# Sus scrofa Leucine zipper transcription factor-like protein 1 (LZTFL1)

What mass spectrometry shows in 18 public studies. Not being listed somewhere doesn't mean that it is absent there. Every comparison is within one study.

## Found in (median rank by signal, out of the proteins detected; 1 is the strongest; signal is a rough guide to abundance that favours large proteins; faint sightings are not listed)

- pituitary gland	no. 510 of 6400 (1 study)
- sperm	no. 710 of 1800 (1 study)
- cerebral cortex	no. 1200 of 4600 (1 study)
- sperm	no. 760 of 1700 (1 study)
- endometrium	no. 1400 of 5100 (1 study)
- granulosa cells	no. 1300 of 4300 (1 study)
- pancreatic ductal organoids	no. 2100 of 8300 (1 study)
- caudate nucleus	no. 1700 of 5100 (1 study)
- lung	no. 2000 of 6100 (1 study)
- left atrium	no. 2000 of 5200 (1 study)
- right atrium	no. 2100 of 5200 (1 study)
- anterior pituitary cells	no. 2500 of 6400 (1 study)
- liver	no. 2400 of 5600 (1 study)
- right ventricle	no. 2400 of 5000 (1 study)
- pancreas	no. 2900 of 6500 (2 studies, 2800 to 2900)
- distal colon	no. 2100 of 3200 (1 study)
- left ventricle	no. 2600 of 5000 (1 study)
- lung lower lobe	no. 2100 of 3200 (1 study)
- duodenum	no. 2400 of 3500 (1 study)
- lung	no. 2800 of 4600 (1 study)
- longissimus dorsi muscle	no. 2900 of 5100 (1 study)

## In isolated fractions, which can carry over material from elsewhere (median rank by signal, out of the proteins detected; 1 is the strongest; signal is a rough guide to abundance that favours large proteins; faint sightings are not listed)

- artery, decellularized extracellular matrix	no. 700 of 2400 (1 study)